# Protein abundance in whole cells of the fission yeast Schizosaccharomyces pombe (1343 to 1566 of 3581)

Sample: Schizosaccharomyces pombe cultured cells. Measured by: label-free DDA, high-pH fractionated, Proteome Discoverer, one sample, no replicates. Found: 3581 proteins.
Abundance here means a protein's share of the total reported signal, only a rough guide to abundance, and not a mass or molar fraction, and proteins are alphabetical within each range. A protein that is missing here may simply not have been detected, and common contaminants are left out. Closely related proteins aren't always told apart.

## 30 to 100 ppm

| Gene | Accession | Protein name |
| --- | --- | --- |
| bcp1 | O94561 | Peroxiredoxin bcp1 |
| bet3 | Q9P6P5 | Transport protein particle subunit bet3 |
| cgs1 | P36600 | cAMP-dependent protein kinase regulatory subunit |
| cpd1 | O14307 | tRNA (adenine(58)-N(1))-methyltransferase catalytic subunit trm61 |
| etp1 | Q10361 | Heme A synthase-mitochondrial ferredoxin fusion protein |
| kri1 | Q09799 | Protein kri1 |
| mak5 | O74393 | ATP-dependent RNA helicase mak5 |
| pha2 | O14361 | Putative prephenate dehydratase |
| rpc1 | O94666 | DNA-directed RNA polymerase III subunit rpc1 |
| SPAC11D3.04c | Q10083 | Uncharacterized protein C11D3.04c |
| SPAC15E1.04 | Q9UTI7 | Probable thymidylate synthase |
| SPAC25B8.09 | Q9UTA9 | Uncharacterized methyltransferase C25B8.09 |
| SPAC9.02c | Q9UT25 | Uncharacterized N-acetyltransferase C9.02c |
| SPAC922.04 | Q9URX2 | Uncharacterized protein C922.04 |
| SPBC1718.04 | Q9P7P0 | Uncharacterized acyltransferase C1718.04 |
| SPBC26H8.11c | O74793 | Uncharacterized protein C26H8.11c |
| ubc8 | Q9P7R4 | Ubiquitin-conjugating enzyme E2 8 |
| uso1 | Q09857 | Intracellular protein transport protein uso1 |
| vps10 | O42930 | Vacuolar protein sorting/targeting protein 10 |
| wis4 | O14299 | MAP kinase kinase kinase wis4 |
| wsp1 | O36027 | Actin-binding protein wsp1 |
| ypp1 | O94441 | Putative cargo-transport protein ypp1 |

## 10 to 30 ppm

| Gene name | Accession | Description |
| --- | --- | --- |
| aif1 | Q10499 | Apoptosis-inducing factor 1 |
| ams1 | Q9UT61 | Alpha-mannosidase |
| apl3 | Q9C0W7 | AP-2 complex subunit alpha |
| ard1 | Q9UTI3 | N-terminal acetyltransferase A complex catalytic subunit ard1 |
| aro7 | O13739 | Chorismate mutase |
| arp5 | Q9Y7X8 | Actin-like protein arp5 |
| arp9 | Q9UTQ7 | SWI/SNF and RSC complexes subunit arp9 |
| ath1 | Q9USW1 | Ataxin-2 homolog |
| bag101 | O60125 | BAG family molecular chaperone regulator 1A |
| bos1 | Q9P7G5 | Protein transport protein bos1 |
| bpb1 | O74555 | Branchpoint-bridging protein |
| bpl1 | O14353 | Biotin--protein ligase |
| bud23 | Q10162 | 18S rRNA (guanine-N(7))-methyltransferase bud23 |
| cbs2 | Q10343 | 5'-AMP-activated protein kinase subunit gamma |
| cda1 | O13842 | Putative polysaccharide deacetylase |
| cdc31 | O74435 | Cell division control protein 31 |
| cdk9 | Q96WV9 | Probable cyclin-dependent kinase 9 |
| cft2 | O74740 | Cleavage factor two protein 2 |
| chr4 | O94614 | Chitin synthase regulatory factor 4 |
| clr6 | O59702 | Histone deacetylase clr6 |
| coq7 | O74826 | 5-demethoxyubiquinone hydroxylase, mitochondrial |
| coy1 | O59795 | Protein CASP |
| ctu2 | Q9UUC7 | Cytoplasmic tRNA 2-thiolation protein 2 |
| cut14 | P41003 | Structural maintenance of chromosomes protein 2 |
| cys12 | P87131 | Cysteine synthase 2 |
| dim1 | Q9USU2 | Dimethyladenosine transferase |
| dre2 | O74821 | Fe-S cluster assembly protein dre2 |
| efr3 | O59817 | Protein efr3 |
| elp3 | O14023 | Elongator complex protein 3 |
| emp24 | Q9P7I9 | Endosomal protein P24B |
| end3 | Q9USZ7 | Actin cytoskeleton-regulatory complex protein end3 |
| eng1 | Q9UT45 | Primary septum glucan endo-1,3-beta-D-glucosidase |
| esf2 | O74362 | Pre-rRNA-processing protein esf2 |
| fft2 | O74842 | ATP-dependent helicase fft2 |
| fol1 | Q4LB35 | Folic acid synthesis protein fol1 |
| gma12 | Q09174 | Alpha-1,2-galactosyltransferase |
| hal4 | O14019 | Serine/threonine-protein kinase hal4 |
| hem2 | P78974 | Delta-aminolevulinic acid dehydratase |
| hhp2 | P40236 | Casein kinase I homolog hhp2 |
| hsp16 | O14368 | Heat shock protein 16 |
| hub1 | O94650 | Ubiquitin-like modifier hub1 |
| imp3 | O13835 | U3 small nucleolar ribonucleoprotein protein imp3 |
| ino80 | O14148 | Chromatin-remodeling ATPase INO80 |
| ker1 | Q9P7P1 | DNA-directed RNA polymerase I subunit rpa14 |
| kin1 | P22987 | Protein kinase kin1 |
| lac1 | O59735 | Sphingosine N-acyltransferase lac1 |
| lub1 | O94289 | Ubiquitin homeostasis protein lub1 |
| mad1 | P87169 | Spindle assembly checkpoint component mad1 |
| mcm4 | P29458 | DNA replication licensing factor mcm4 |
| met7 | O74742 | Probable folylpolyglutamate synthase |
| mia40 | P87059 | Mitochondrial intermembrane space import and assembly protein 40 |
| mic19 | P87150 | MICOS complex subunit mic19 |
| mid2 | Q9P7Y8 | Septin ring organizing protein mid2 |
| mot1 | O43065 | TATA-binding protein-associated factor mot1 |
| mrp5 | Q10234 | Small ribosomal subunit protein uS5m |
| mrpl3 | O43042 | Large ribosomal subunit protein mL44 |
| mtr1 | Q9USN8 | Ribosome quality control complex subunit 2 |
| mug58 | Q9UUH3 | Uncharacterized kinase mug58 |
| mug87 | O94418 | Meiotically up-regulated gene 87 protein |
| myo52 | O94477 | Myosin-52 |
| nhm1 | Q9P7C9 | m7GpppX diphosphatase |
| nip7 | Q1MTQ9 | 60S ribosome subunit biogenesis protein nip7 |
| nob1 | Q9UTK0 | 20S-pre-rRNA D-site endonuclease nob1 |
| nop9 | Q92347 | Nucleolar protein 9 |
| not2 | P87240 | General negative regulator of transcription subunit 2 |
| npl4 | Q9P780 | Nuclear protein localization protein 4 |
| npp106 | O14310 | Nucleoporin npp106 |
| nrd1 | Q09702 | Negative regulator of differentiation 1 |
| nup107 | Q10331 | Nucleoporin nup107 |
| nup186 | P78847 | Nucleoporin nup186 |
| nup82 | Q9P382 | Nucleoporin nup82 |
| nup85 | Q9UUE5 | Nucleoporin nup85 |
| O76070ups | O76070ups | Gamma-synuclein (Chain 1-127) |
| oca3 | O60110 | TPR repeat protein oca3 |
| osh3 | O13944 | Oxysterol-binding protein homolog C23H4.01c |
| P02753ups | P02753ups | Retinol-binding protein 4 (Chain 19-201) |
| par1 | Q10428 | Serine/threonine-protein phosphatase 2A 56 kDa regulatory subunit delta 1 isoform |
| pef1 | O74456 | Serine/threonine-protein kinase pef1 |
| ppk15 | Q9P6P3 | Serine/threonine-protein kinase ppk15 |
| ppk21 | Q9Y7J6 | Serine/threonine-protein kinase ppk21 |
| prp5 | O13615 | Pre-mRNA-splicing factor prp5 |
| ptc1 | P40371 | Protein phosphatase 2C homolog 1 |
| pus1 | O94396 | tRNA pseudouridine synthase 1 |
| pus7 | O74343 | Multisubstrate pseudouridine synthase 7 |
| Q15843ups | Q15843ups | NEDD8 (Chain 1-81) |
| qcr9 | O74433 | Cytochrome b-c1 complex subunit 9 |
| qtr2 | O14096 | Queuine tRNA-ribosyltransferase accessory subunit 2 |
| rfc2 | Q09843 | Replication factor C subunit 2 |
| rfc4 | O94449 | Replication factor C subunit 4 |
| rib1 | Q9P7M9 | Probable GTP cyclohydrolase-2 |
| rio2 | Q9P7W5 | Serine/threonine-protein kinase rio2 |
| rnp24 | Q09100 | RNA-binding protein rnp24 |
| rpb4 | O74825 | DNA-directed RNA polymerase II subunit rpb4 |
| rpn1301 | Q9Y7Y6 | Proteasomal ubiquitin receptor ADRM1 homolog rpn1301 |
| rpn1302 | Q9USM1 | Proteasomal ubiquitin receptor ADRM1 homolog rpn1302 |
| rrp16 | Q9UUI4 | Ribosome biogenesis protein NOP53 |
| rrp40 | O13903 | Exosome complex component rrp40 |
| rrp42 | O60124 | Exosome complex component rrp42 |
| rrp7 | O94683 | Ribosomal RNA-processing protein 7 |
| rrt2 | O74865 | Diphthine methyltransferase |
| rsm23 | O59677 | Small ribosomal subunit protein mS29 |
| sap145 | Q9UUI3 | Pre-mRNA-splicing factor sap145 |
| scs22 | Q10484 | Vesicle-associated membrane protein-associated protein scs22 |
| scw1 | O74452 | Cell wall integrity protein scw1 |
| sda1 | Q10342 | Protein sda1 |
| sdh4 | Q9P7X0 | Succinate dehydrogenase [ubiquinone] cytochrome b small subunit, mitochondrial |
| sec22 | Q9Y7L0 | Protein transport protein sec22 |
| sec63 | Q9HGN7 | Translocation protein sec63 |
| sec66 | Q9UUA4 | Translocation protein sec66 |
| sec67 | O14085 | ER protein translocation subcomplex subunit sec67 |
| sid2 | Q09898 | Serine/threonine-protein kinase sid2 |
| smf1 | O59734 | Small nuclear ribonucleoprotein F |
| snf7 | Q9P7F7 | Vacuolar-sorting protein snf7 |
| sof1 | O74340 | Protein sof1 |
| SPAC11E3.14 | O13693 | Uncharacterized protein C11E3.14 |
| SPAC13F5.05 | O13704 | Thioredoxin domain-containing protein C13F5.05, mitochondrial |
| SPAC13G6.09 | Q09787 | Uncharacterized protein C13G6.09 |
| SPAC144.17c | Q9UTK9 | Putative 6-phosphofructo-2-kinase/fructose-2,6-bisphosphatase C144.17c |
| SPAC15E1.05c | Q9UTI6 | Probable ethanolamine-phosphate cytidylyltransferase |
| SPAC17C9.11c | Q10483 | Uncharacterized protein C17C9.11c |
| SPAC1B3.06c | O13871 | Uncharacterized methyltransferase C1B3.06c |
| SPAC227.10 | Q9UTC9 | Probable prefoldin subunit 2 |
| SPAC23A1.14c | O42851 | Uncharacterized trans-sulfuration enzyme C23A1.14c |
| SPAC23C4.09c | O13929 | Uncharacterized protein C23C4.09c |
| SPAC25B8.10 | Q9UTA8 | Uncharacterized methyltransferase-like C25B8.10 |
| SPAC27D7.02c | O42657 | GRIP and coiled-coil domain-containing protein C27D7.02c |
| SPAC27D7.11c | O42665 | Uncharacterized but2-like protein C27D7.11c |
| SPAC2C4.04c | O14037 | UPF0538 protein C2C4.04c |
| SPAC323.07c | Q9UT92 | Uncharacterized transporter C323.07c |
| SPAC328.09 | Q9P3T7 | Probable mitochondrial 2-oxodicarboxylate carrier |
| SPAC3G6.03c | O14141 | dTTP/UTP pyrophosphatase |
| SPAC4A8.02c | O14155 | UPF0047 protein C4A8.02c |
| SPAC57A7.06 | P87137 | Uncharacterized protein C57A7.06 |
| SPAC589.09 | Q9HDZ5 | CRAL-TRIO domain-containing protein C589.09, mitochondrial |
| SPAC664.03 | Q9US06 | RNA polymerase II-associated protein 1 homolog |
| SPAC6C3.08 | Q10311 | Ankyrin repeat-containing protein C6C3.08 |
| SPAC6F12.06 | O14224 | Rho GDP-dissociation inhibitor |
| SPAC922.07c | Q9URW9 | Putative aldehyde dehydrogenase-like protein C922.07c |
| SPAP11E10.01 | Q9HDZ0 | Uncharacterized protein P11E10.01 |
| SPAP8A3.03 | Q9UT11 | Uncharacterized zinc transporter P8A3.03 |
| SPAPB1A10.06c | Q9HDY4 | Putative ATP-dependent RNA helicase PB1A10.06c |
| SPAPB1A10.16 | P0CAN9 | Uncharacterized protein PB1A10.16, mitochondrial |
| SPBC1105.01 | Q9Y824 | Uncharacterized protein C1105.01 |
| SPBC12C2.03c | Q09744 | Uncharacterized FAD-binding protein C12C2.03c |
| SPBC1709.19c | Q9UUB8 | NifU-like protein C1709.19c |
| SPBC1711.03 | Q9P787 | ER membrane protein complex subunit 3 |
| SPBC18A7.01 | Q9UUD8 | Uncharacterized peptidase C18A7.01 |
| SPBC215.01 | O43048 | TBC domain-containing protein C215.01 |
| SPBC215.11c | O94315 | Uncharacterized oxidoreductase C215.11c |
| SPBC23E6.01c | O60176 | Uncharacterized RNA-binding protein C23E6.01c |
| SPBC29A10.12 | O94389 | Coiled-coil domain-containing protein 124 homolog |
| SPBC36B7.08c | Q9HGN2 | Putative nucleosome assembly protein C36B7.08c |
| SPBC3B8.06 | O59714 | Uncharacterized membrane protein C3B8.06 |
| SPBC4B4.01c | O74962 | Pantothenate kinase |
| SPBC651.09c | O94667 | RNA polymerase-associated protein C651.09c |
| SPBC800.12c | Q9HGL0 | Uncharacterized ubiquitin-like protein C800.12c |
| spc3 | Q10259 | Signal peptidase complex subunit 3 |
| SPCC1223.01 | Q76PD2 | E3 ubiquitin-protein ligase hel2 |
| SPCC1235.01 | O59779 | Uncharacterized protein C1235.01 |
| SPCC1322.09 | O94548 | Maintenance of telomere capping protein 1 |
| SPCC1393.12 | O94724 | Uncharacterized protein C1393.12 |
| SPCC1442.05c | O94578 | Uncharacterized protein C1442.05c |
| SPCC1450.15 | Q9Y7P2 | PIGF/3-ketodihydrosphingosine reductase fusion protein |
| SPCC18.17c | O74867 | Uncharacterized protein C18.17c |
| SPCC330.03c | O74875 | Uncharacterized heme-binding protein C330.03c |
| SPCC777.06c | O74545 | Putative hydrolase C777.06c |
| SPCPB1C11.03 | Q9C0U9 | Uncharacterized transporter PB1C11.03 |
| spe2 | Q9P7E3 | S-adenosylmethionine decarboxylase proenzyme |
| spn4 | P48009 | Septin homolog spn4 |
| srk1 | O94547 | Serine/threonine-protein kinase srk1 |
| ssn6 | O60184 | General transcriptional corepressor ssn6 |
| ssp2 | O74536 | SNF1-like protein kinase ssp2 |
| suc1 | P08463 | Cyclin-dependent kinases regulatory subunit |
| svp26 | Q1MTR8 | Protein svp26 |
| tad2 | O94642 | tRNA-specific adenosine deaminase subunit tad2 |
| taf5 | O13282 | SAGA complex/transcription factor TFIID complex subunit Taf5 |
| taf6 | O74462 | SAGA complex/transcription factor TFIID complex subunit Taf6 |
| tfg2 | O94424 | Transcription initiation factor IIF subunit beta |
| tif452 | O74743 | Eukaryotic translation initiation factor 4E-2 |
| tim10 | Q9UTE9 | Mitochondrial import inner membrane translocase subunit tim10 |
| tim54 | O94624 | Mitochondrial import inner membrane translocase subunit tim54 |
| tma22 | O42929 | Translation machinery-associated protein 22 |
| tom5 | G2TRP7 | Mitochondrial import receptor subunit tom5 |
| trm112 | Q09723 | Multifunctional methyltransferase subunit trm112 |
| trx2 | O94504 | Thioredoxin-2, mitochondrial |
| tyr1 | O60078 | Probable prephenate dehydrogenase [NADP(+)] |
| ubc7 | O00102 | Ubiquitin-conjugating enzyme E2-18 kDa |
| ubp14 | Q11119 | Ubiquitin carboxyl-terminal hydrolase 14 |
| urg2 | Q9US43 | Putative uracil phosphoribosyltransferase urg2 |
| urk1 | O74427 | Uridine kinase |
| usp107 | Q8WZK0 | U1 snRNP-associated protein usp107 |
| utp15 | O94365 | U3 small nucleolar RNA-associated protein 15 |
| utp25 | O74974 | U3 small nucleolar RNA-associated protein 25 |
| utp7 | Q9P4X3 | Probable U3 small nucleolar RNA-associated protein 7 |
| utr4 | Q9P6Q2 | Enolase-phosphatase E1 |
| vac8 | O43028 | Vacuolar protein 8 |
| vid27 | Q1MTR3 | Vacuolar import and degradation protein 27 |
| vma10 | O74174 | V-type proton ATPase subunit G |
| vps5 | Q9C0U7 | Vacuolar protein sorting-associated protein vps5 |
| vps52 | Q9UST3 | Vacuolar protein sorting-associated protein 52 |
| wis1 | P33886 | Protein kinase wis1 |
| xdj1 | O94657 | DnaJ protein homolog xdj1 |